# Drosophila melanogaster ND-49, Complex I-49kD

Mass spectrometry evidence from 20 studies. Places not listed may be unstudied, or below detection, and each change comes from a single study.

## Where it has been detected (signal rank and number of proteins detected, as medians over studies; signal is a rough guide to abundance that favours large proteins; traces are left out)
flight muscle	#81 of 2200 (1 study)
whole body	#120 of 4300 (2 studies, 59 to 180)
head	#380 of 5300 (3 studies, 280 to 520)
prepupa	#560 of 6900 (1 study)
larva	#510 of 5100 (2 studies, 320 to 700)
midgut	#530 of 1400 (3 studies, 180 to 550)
testis	#1100 of 5700 (1 study)
embryo	#650 of 1600 (1 study)
S2R+ cells	#2000 of 4200 (1 study)

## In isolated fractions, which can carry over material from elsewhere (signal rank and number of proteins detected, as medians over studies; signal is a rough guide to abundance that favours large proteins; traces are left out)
brain, mitochondria	#360 of 2000 (1 study)
Kc167 cells, nucleus	#810 of 3600 (1 study)
embryo, nucleus	#890 of 3600 (1 study)
L2-4 cells, membranes	#990 of 3900 (1 study)

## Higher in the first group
dissected guts of adult male Drosophila melanogaster; P. entomophila infection (6 h) vs uninfected: 1.9x (n=5)
dissected guts of adult male Drosophila melanogaster; P. entomophila infection (16 h) vs uninfected: 1.9x (n=5)
dissected guts of adult female Drosophila melanogaster; P. entomophila infection (16 h) vs uninfected: 2.9x (n=5)
whole third instar Drosophila melanogaster larvae; heterozygous tim14 mutation vs mtDNA mutator alone: 1.6x (n=4)

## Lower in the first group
fat body of third instar Drosophila melanogaster larvae; POLγ exonuclease-deficient mtDNA mutator vs tamas wild-type control: 1.9x (n=4)
indirect flight muscles of adult Drosophila melanogaster; salm knockdown vs wild type: 2.5x (n=2)
whole third instar Drosophila melanogaster larvae; POLγ exonuclease-deficient mtDNA mutator vs tamas wild-type control: 2.5x (n=4)

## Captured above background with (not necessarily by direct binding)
co-immunoprecipitates from Drosophila melanogaster tissue; Sickie co-immunoprecipitation vs mCherry control: quantified only in Sickie pull-down (n=3)

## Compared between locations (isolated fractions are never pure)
Drosophila melanogaster; jump muscle vs flight muscle: 11x lower (n=2)